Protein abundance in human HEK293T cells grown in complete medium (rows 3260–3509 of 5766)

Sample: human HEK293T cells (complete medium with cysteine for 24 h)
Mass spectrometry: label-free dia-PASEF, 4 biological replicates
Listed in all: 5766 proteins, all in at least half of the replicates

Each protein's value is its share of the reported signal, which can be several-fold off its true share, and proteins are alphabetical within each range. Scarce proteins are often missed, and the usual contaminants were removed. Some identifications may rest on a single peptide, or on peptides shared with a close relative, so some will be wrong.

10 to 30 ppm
ABRAXAS2 – BRISC complex subunit Abraxas 2 [Q15018]
ADISSP – Adipose-secreted signaling protein [Q9GZN8]
AKIRIN2 – Akirin-2 [Q53H80]
AKR7A2 – Aflatoxin B1 aldehyde reductase member 2 [O43488]
ALDH1B1 – Aldehyde dehydrogenase X, mitochondrial [P30837]
ALDH3A2 – Aldehyde dehydrogenase family 3 member A2 [P51648]
ANKRD49 – Ankyrin repeat domain-containing protein 49 [Q8WVL7]
AP2B1 – AP-2 complex subunit beta [P63010]
APC – Adenomatous polyposis coli protein [P25054]
APEH – Acylamino-acid-releasing enzyme [P13798]
ARFIP2 – Arfaptin-2 [P53365]
ARID2 – AT-rich interactive domain-containing protein 2 [Q68CP9]
ARID3A – AT-rich interactive domain-containing protein 3A [Q99856]
ARL6IP1 – ADP-ribosylation factor-like protein 6-interacting protein 1 [Q15041]
ASAH1 – Acid ceramidase [Q13510]
ASXL2 – Putative Polycomb group protein ASXL2 [Q76L83]
ATP2B4 – Plasma membrane calcium-transporting ATPase 4 [P23634]
ATXN7L2 – Ataxin-7-like protein 2 [Q5T6C5]
AURKA – Aurora kinase A [O14965]
B4GAT1 – Beta-1,4-glucuronyltransferase 1 [O43505]
BCAR1 – Breast cancer anti-estrogen resistance protein 1 [P56945]
BCAS3 – BCAS3 microtubule associated cell migration factor [Q9H6U6]
BECN1 – Beclin-1 [Q14457]
BICRA – BRD4-interacting chromatin-remodeling complex-associated protein [Q9NZM4]
BRCA2 – Breast cancer type 2 susceptibility protein [P51587]
C2orf68 – UPF0561 protein C2orf68 [Q2NKX9]
CA8 – Carbonic anhydrase-related protein [P35219]
CAMSAP1 – Calmodulin-regulated spectrin-associated protein 1 [Q5T5Y3]
CBX8 – Chromobox protein homolog 8 [Q9HC52]
CCDC47 – PAT complex subunit CCDC47 [Q96A33]
CDC34 – Ubiquitin-conjugating enzyme E2 R1 [P49427]
CEP97 – Centrosomal protein of 97 kDa [Q8IW35]
CIT – Citron Rho-interacting kinase [O14578]
CLASP2 – CLIP-associating protein 2 [O75122]
CNOT1 – CCR4-NOT transcription complex subunit 1 [A5YKK6]
COBL – Protein cordon-bleu [O75128]
COMMD3 – COMM domain-containing protein 3 [Q9UBI1]
COPS5 – COP9 signalosome complex subunit 5 [Q92905]
COX6A1 – Cytochrome c oxidase subunit 6A1, mitochondrial [P12074]
CPNE1 – Copine-1 [Q99829]
CPOX – Oxygen-dependent coproporphyrinogen-III oxidase, mitochondrial [P36551]
CPSF3 – Cleavage and polyadenylation specificity factor subunit 3 [Q9UKF6]
CPSF4 – Cleavage and polyadenylation specificity factor subunit 4 [O95639]
CRTAP – Cartilage-associated protein [O75718]
CSPP1 – Centrosome and spindle pole-associated protein 1 [Q1MSJ5]
CSTF1 – Cleavage stimulation factor subunit 1 [Q05048]
CUX2 – Homeobox protein cut-like 2 [O14529]
DAB2 – Disabled homolog 2 [P98082]
DBR1 – Lariat debranching enzyme [Q9UK59]
DCAF7 – DDB1- and CUL4-associated factor 7 [P61962]
DDX18 – ATP-dependent RNA helicase DDX18 [Q9NVP1]
DDX41 – Probable ATP-dependent RNA helicase DDX41 [Q9UJV9]
DHX16 – Pre-mRNA-splicing factor ATP-dependent RNA helicase DHX16 [O60231]
DNAJB2 – DnaJ homolog subfamily B member 2 [P25686]
DNAJC5 – DnaJ homolog subfamily C member 5 [Q9H3Z4]
DPP3 – Dipeptidyl peptidase 3 [Q9NY33]
ECD – Protein ecdysoneless homolog [O95905]
ECHDC1 – Ethylmalonyl-CoA decarboxylase [Q9NTX5]
ECI2 – Enoyl-CoA delta isomerase 2 [O75521]
EFHD1 – EF-hand domain-containing protein D1 [Q9BUP0]
EFNB2 – Ephrin-B2 [P52799]
EHBP1 – EH domain-binding protein 1 [Q8NDI1]
EID2 – EP300-interacting inhibitor of differentiation 2 [Q8N6I1]
ERICH1 – Glutamate-rich protein 1 [Q86X53]
ESCO1 – N-acetyltransferase ESCO1 [Q5FWF5]
ESCO2 – N-acetyltransferase ESCO2 [Q56NI9]
ETHE1 – Persulfide dioxygenase ETHE1, mitochondrial [O95571]
FADD – FAS-associated death domain protein [Q13158]
FAM171A2 – Protein FAM171A2 [A8MVW0]
FAM222B – Protein FAM222B [Q8WU58]
FAM89A – Protein FAM89A [Q96GI7]
FOXO1 – Forkhead box protein O1 [Q12778]
FSCN1 – Fascin [Q16658]
GAB1 – GRB2-associated-binding protein 1 [Q13480]
GALNT2 – Polypeptide N-acetylgalactosaminyltransferase 2 [Q10471]
GBF1 – Golgi-specific brefeldin A-resistance guanine nucleotide exchange factor 1 [Q92538]
GIPC1 – PDZ domain-containing protein GIPC1 [O14908]
GKAP1 – G kinase-anchoring protein 1 [Q5VSY0]
GLB1 – Beta-galactosidase [P16278]
GLMN – Glomulin [Q92990]
GLS – Glutaminase kidney isoform, mitochondrial [O94925]
GMFG – Glia maturation factor gamma [O60234]
GPC4 – Glypican-4 [O75487]
GPSM1 – G-protein-signaling modulator 1 [Q86YR5]
HDDC3 – Guanosine-3',5'-bis(diphosphate) 3'-pyrophosphohydrolase MESH1 [Q8N4P3]
HEXIM2 – Protein HEXIM2 [Q96MH2]
HMBS – Porphobilinogen deaminase [P08397]
HMCES – Abasic site processing protein HMCES [Q96FZ2]
HOXA13 – Homeobox protein Hox-A13 [P31271]
HOXC8 – Homeobox protein Hox-C8 [P31273]
HSD17B12 – Very-long-chain 3-oxoacyl-CoA reductase [Q53GQ0]
HTRA2 – Serine protease HTRA2, mitochondrial [O43464]
ING2 – Inhibitor of growth protein 2 [Q9H160]
INTS13 – Integrator complex subunit 13 [Q9NVM9]
IPO9 – Importin-9 [Q96P70]
ITGA2 – Integrin alpha-2 [P17301]
ITGA4 – Integrin alpha-4 [P13612]
JMJD1C – Probable JmjC domain-containing histone demethylation protein 2C [Q15652]
JMY – Junction-mediating and -regulatory protein [Q8N9B5]
JUP – Junction plakoglobin [P14923]
KIFC1 – Kinesin-like protein KIFC1 [Q9BW19]
KIRREL1 – Kin of IRRE-like protein 1 [Q96J84]
KLF13 – Krueppel-like factor 13 [Q9Y2Y9]
LARS1 – Leucine--tRNA ligase, cytoplasmic [Q9P2J5]
LBH – Protein LBH [Q53QV2]
LDLR – Low-density lipoprotein receptor [P01130]
LMO7 – LIM domain only protein 7 [Q8WWI1]
LYPLA2 – Acyl-protein thioesterase 2 [O95372]
MACIR – Macrophage immunometabolism regulator [Q96GV9]
MAPK8IP3 – C-Jun-amino-terminal kinase-interacting protein 3 [Q9UPT6]
MAPK9 – Mitogen-activated protein kinase 9 [P45984]
MBD4 – Methyl-CpG-binding domain protein 4 [O95243]
MCMBP – Mini-chromosome maintenance complex-binding protein [Q9BTE3]
MEAK7 – MTOR-associated protein MEAK7 [Q6P9B6]
MED7 – Mediator of RNA polymerase II transcription subunit 7 [O43513]
METTL2B – tRNA N(3)-cytidine methyltransferase METTL2B [Q6P1Q9]
MFN1 – Mitofusin-1 [Q8IWA4]
MICU1 – Calcium uptake protein 1, mitochondrial [Q9BPX6]
MID1IP1 – Mid1-interacting protein 1 [Q9NPA3]
MIDEAS – Mitotic deacetylase-associated SANT domain protein [Q6PJG2]
MKKS – Alternative protein MKKS [Q9HB66]
MKRN1 – E3 ubiquitin-protein ligase makorin-1 [Q9UHC7]
MLLT1 – Protein ENL [Q03111]
MLST8 – Target of rapamycin complex subunit LST8 [Q9BVC4]
MSH6 – DNA mismatch repair protein Msh6 [P52701]
MSRB3 – Methionine-R-sulfoxide reductase B3 [Q8IXL7]
MYG1 – MYG1 exonuclease [Q9HB07]
NACA4P – Putative nascent polypeptide-associated complex subunit alpha-like protein [Q9BZK3]
NAGK – N-acetyl-D-glucosamine kinase [Q9UJ70]
NAXE – NAD(P)H-hydrate epimerase [Q8NCW5]
NBDY – Negative regulator of P-body association [A0A0U1RRE5]
NCAPD2 – Condensin complex subunit 1 [Q15021]
NCOA1 – Nuclear receptor coactivator 1 [Q15788]
NCOR2 – Nuclear receptor corepressor 2 [Q9Y618]
NDUFA13 – NADH dehydrogenase [ubiquinone] 1 alpha subcomplex subunit 13 [Q9P0J0]
NDUFB3 – NADH dehydrogenase [ubiquinone] 1 beta subcomplex subunit 3 [O43676]
NECAP1 – Adaptin ear-binding coat-associated protein 1 [Q8NC96]
NEK1 – Serine/threonine-protein kinase Nek1 [Q96PY6]
NIN – Ninein [Q8N4C6]
NKX2-5 – Homeobox protein Nkx-2.5 [P52952]
NR3C1 – Glucocorticoid receptor [P04150]
NRBP1 – Nuclear receptor-binding protein [Q9UHY1]
NRDC – Nardilysin [O43847]
NSL1 – Kinetochore-associated protein NSL1 homolog [Q96IY1]
NSMCE4A – Non-structural maintenance of chromosomes element 4 homolog A [Q9NXX6]
NUDT15 – Nucleotide triphosphate diphosphatase NUDT15 [Q9NV35]
NUFIP1 – FMR1-interacting protein NUFIP1 [Q9UHK0]
NUP37 – Nucleoporin Nup37 [Q8NFH4]
OSGEP – tRNA N6-adenosine threonylcarbamoyltransferase [Q9NPF4]
PAK4 – Serine/threonine-protein kinase PAK 4 [O96013]
PATL1 – Protein PAT1 homolog 1 [Q86TB9]
PBK – Lymphokine-activated killer T-cell-originated protein kinase [Q96KB5]
PBX2 – Pre-B-cell leukemia transcription factor 2 [P40425]
PCYT1A – Choline-phosphate cytidylyltransferase A [P49585]
PDCD6 – Programmed cell death protein 6 [O75340]
PDXK – Pyridoxal kinase [O00764]
PDZD11 – PDZ domain-containing protein 11 [Q5EBL8]
PEF1 – Peflin [Q9UBV8]
PEPD – Xaa-Pro dipeptidase [P12955]
PHACTR2 – Phosphatase and actin regulator 2 [O75167]
PHF2 – Lysine-specific demethylase PHF2 [O75151]
PI4KB – Phosphatidylinositol 4-kinase beta [Q9UBF8]
PMPCB – Mitochondrial-processing peptidase subunit beta [O75439]
POLR3H – DNA-directed RNA polymerase III subunit RPC8 [Q9Y535]
PPM1F – Protein phosphatase 1F [P49593]
PRIM2 – DNA primase large subunit [P49643]
PRMT3 – Protein arginine N-methyltransferase 3 [O60678]
PRPF38A – Pre-mRNA-splicing factor 38A [Q8NAV1]
PRXL2A – Peroxiredoxin-like 2A [Q9BRX8]
PSMC3IP – Homologous-pairing protein 2 homolog [Q9P2W1]
PTGFRN – Prostaglandin F2 receptor negative regulator [Q9P2B2]
PURA – Transcriptional activator protein Pur-alpha [Q00577]
PXN – Paxillin [P49023]
R3HDM1 – R3H domain-containing protein 1 [Q15032]
RAB8A – Ras-related protein Rab-8A [P61006]
RAD18 – E3 ubiquitin-protein ligase RAD18 [Q9NS91]
RALA – Ras-related protein Ral-A [P11233]
RBM22 – Pre-mRNA-splicing factor RBM22 [Q9NW64]
RERE – Arginine-glutamic acid dipeptide repeats protein [Q9P2R6]
RETREG3 – Reticulophagy regulator 3 [Q86VR2]
RHEB – GTP-binding protein Rheb [Q15382]
ROBO1 – Roundabout homolog 1 [Q9Y6N7]
RP9 – Retinitis pigmentosa 9 protein [Q8TA86]
RSBN1L – Lysine-specific demethylase RSBN1L [Q6PCB5]
SAAL1 – Protein SAAL1 [Q96ER3]
SALL2 – Sal-like protein 2 [Q9Y467]
SAMD1 – Sterile alpha motif domain-containing protein 1 [Q6SPF0]
SAMM50 – Sorting and assembly machinery component 50 homolog [Q9Y512]
SASS6 – Spindle assembly abnormal protein 6 homolog [Q6UVJ0]
SCFD1 – Sec1 family domain-containing protein 1 [Q8WVM8]
SCYL2 – SCY1-like protein 2 [Q6P3W7]
SCYL3 – Protein-associating with the carboxyl-terminal domain of ezrin [Q8IZE3]
SEC61A1 – Protein transport protein Sec61 subunit alpha isoform 1 [P61619]
SEC62 – Translocation protein SEC62 [Q99442]
SH3D19 – SH3 domain-containing protein 19 [Q5HYK7]
SHCBP1L – Testicular spindle-associated protein SHCBP1L [Q9BZQ2]
SIMC1 – SUMO-interacting motif-containing protein 1 [Q8NDZ2]
SLC1A3 – Excitatory amino acid transporter 1 [P43003]
SLC1A4 – Neutral amino acid transporter A [P43007]
SMAP2 – Stromal membrane-associated protein 2 [Q8WU79]
SMARCA2 – SWI/SNF-related matrix-associated actin-dependent regulator of chromatin subfamily A member 2 [P51531]
SMG7 – Nonsense-mediated mRNA decay factor SMG7 [Q92540]
SP2 – Transcription factor Sp2 [Q02086]
SPCS3 – Signal peptidase complex subunit 3 [P61009]
STAMBP – STAM-binding protein [O95630]
STAU2 – Double-stranded RNA-binding protein Staufen homolog 2 [Q9NUL3]
STK10 – Serine/threonine-protein kinase 10 [O94804]
STK3 – Serine/threonine-protein kinase 3 [Q13188]
STT3B – Dolichyl-diphosphooligosaccharide--protein glycosyltransferase subunit STT3B [Q8TCJ2]
STX10 – Syntaxin-10 [O60499]
TACO1 – Translational activator of cytochrome c oxidase 1 [Q9BSH4]
TAF12 – Transcription initiation factor TFIID subunit 12 [Q16514]
TAF3 – Transcription initiation factor TFIID subunit 3 [Q5VWG9]
TAF5 – Transcription initiation factor TFIID subunit 5 [Q15542]
TAX1BP1 – Tax1-binding protein 1 [Q86VP1]
TBC1D13 – TBC1 domain family member 13 [Q9NVG8]
TCF25 – Ribosome quality control complex subunit TCF25 [Q9BQ70]
TFCP2 – Alpha-globin transcription factor CP2 [Q12800]
TFPT – TCF3 fusion partner [P0C1Z6]
TIMELESS – Protein timeless homolog [Q9UNS1]
TIMP2 – Metalloproteinase inhibitor 2 [P16035]
TK1 – Thymidine kinase, cytosolic [P04183]
TM2D3 – TM2 domain-containing protein 3 [Q9BRN9]
TMEM97 – Sigma intracellular receptor 2 [Q5BJF2]
TNIK – TRAF2 and NCK-interacting protein kinase [Q9UKE5]
TPRN – Taperin [Q4KMQ1]
TRAPPC12 – Trafficking protein particle complex subunit 12 [Q8WVT3]
TRIM25 – E3 ubiquitin/ISG15 ligase TRIM25 [Q14258]
TSNAX – Translin-associated protein X [Q99598]
UBE2D1/UBE2D4 – Ubiquitin-conjugating enzyme E2 D1 [P51668]
UBE2F – NEDD8-conjugating enzyme UBE2F [Q969M7]
UBL7 – Ubiquitin-like protein 7 [Q96S82]
UBXN4 – UBX domain-containing protein 4 [Q92575]
USP7 – Ubiquitin carboxyl-terminal hydrolase 7 [Q93009]
VCPIP1 – Deubiquitinating protein VCPIP1 [Q96JH7]
WASHC1 – WASH complex subunit 1 [A8K0Z3]
WDR12 – Ribosome biogenesis protein WDR12 [Q9GZL7]
WDR48 – WD repeat-containing protein 48 [Q8TAF3]
XPO5 – Exportin-5 [Q9HAV4]
XRCC1 – DNA repair protein XRCC1 [P18887]
YIPF4 – Protein YIPF4 [Q9BSR8]
YTHDF1 – YTH domain-containing family protein 1 [Q9BYJ9]
ZC2HC1A – Zinc finger C2HC domain-containing protein 1A [Q96GY0]
ZC3H10 – Zinc finger CCCH domain-containing protein 10 [Q96K80]
ZDBF2 – DBF4-type zinc finger-containing protein 2 [Q9HCK1]
ZFAND2B – AN1-type zinc finger protein 2B [Q8WV99]
ZFP37 – Zinc finger protein 37 homolog [Q9Y6Q3]
ZHX2 – Zinc fingers and homeoboxes protein 2 [Q9Y6X8]
ZMPSTE24 – CAAX prenyl protease 1 homolog [O75844]
ZNF518B – Zinc finger protein 518B [Q9C0D4]